Pseudomonas aeruginosa PA14_58300, Putative DNA-binding response regulator [A0A0H2ZFT6]

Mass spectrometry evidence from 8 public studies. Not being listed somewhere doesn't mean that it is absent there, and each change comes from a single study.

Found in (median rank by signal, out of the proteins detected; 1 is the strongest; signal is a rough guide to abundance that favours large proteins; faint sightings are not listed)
cultured cells: no. 760 of 2600 (7 studies, 200 to 900)

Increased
6 h vs 1 h of growth — Pseudomonas aeruginosa PA14 liquid cultures — 1.7× (n=4)
10 h vs 1 h of growth — Pseudomonas aeruginosa PA14 liquid cultures — 1.8× (n=4)

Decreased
nutrient-replete growth vs 48 h nitrogen starvation — Pseudomonas aeruginosa UCBPP-PA14 cells in MOPS minimal medium — 1.9× (n=4)